Title: Monofunctional chorismate mutase (aroQ), Pseudomonas aeruginosa

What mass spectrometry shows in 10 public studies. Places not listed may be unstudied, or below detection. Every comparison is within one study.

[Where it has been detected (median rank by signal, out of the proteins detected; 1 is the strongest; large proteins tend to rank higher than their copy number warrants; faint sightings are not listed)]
- cultured cells: rank 1800 of 3000 (9 studies, middle half 1200 to 2000)
- cultured cells (Pseudomonas aeruginosa with Pseudomonas phage phiKZ): rank 2000 of 3300 (1 study)

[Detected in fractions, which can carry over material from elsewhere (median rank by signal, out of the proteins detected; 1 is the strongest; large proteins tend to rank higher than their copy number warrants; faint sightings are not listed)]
- cultured cells, membranes: rank 730 of 3600 (1 study)

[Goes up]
- 10 µM D3 vs DMSO — Pseudomonas aeruginosa PAO1 cells — 1.5x (n=4)

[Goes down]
- aztreonam (4 h) vs untreated 4 h control — Pseudomonas aeruginosa clinical isolate LESB58 grown in cation-adjusted Mueller-Hinton broth — 8.6x (n=4)
- piperacillin (4 h) vs untreated 4 h control — Pseudomonas aeruginosa clinical isolate LESB58 grown in cation-adjusted Mueller-Hinton broth — 11x (n=4)